# Pigbos1 MCG1034862 in Mus musculus [A0A5F8MPY0]

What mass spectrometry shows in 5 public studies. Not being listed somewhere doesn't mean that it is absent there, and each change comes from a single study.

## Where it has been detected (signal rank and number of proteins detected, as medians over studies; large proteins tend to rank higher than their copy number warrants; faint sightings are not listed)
  cardiomyocytes — #3500 of 5500 (1 study)
  kidney — #4400 of 7300 (2 studies, 4300 to 4500)
  intestinal epithelial cells — #4400 of 7300 (1 study)

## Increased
  4 weeks vs 1 week of age — brain of C57BL/6J mice — 1.8× (n=9)